Actin, cytoplasmic 1 (ACTC1), Macaca mulatta [F7F210]

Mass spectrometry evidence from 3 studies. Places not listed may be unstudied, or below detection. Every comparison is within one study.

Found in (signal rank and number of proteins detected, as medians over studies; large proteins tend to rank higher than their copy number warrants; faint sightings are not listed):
- dorsolateral prefrontal cortex	rank 13 of 1100 (1 study)
- entorhinal cortex	rank 19 of 1300 (1 study)
- primary visual cortex	rank 26 of 1200 (1 study)
- seminal plasma	rank 340 of 1600 (1 study)

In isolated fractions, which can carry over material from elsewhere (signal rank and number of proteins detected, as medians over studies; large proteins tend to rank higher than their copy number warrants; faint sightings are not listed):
- amniotic fluid, depleted of abundant proteins	rank 250 of 1300 (1 study)

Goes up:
- gestation day 110 vs day 85 [albumin-depleted amniotic fluid from pregnant rhesus macaques]: 1.4× (n=7)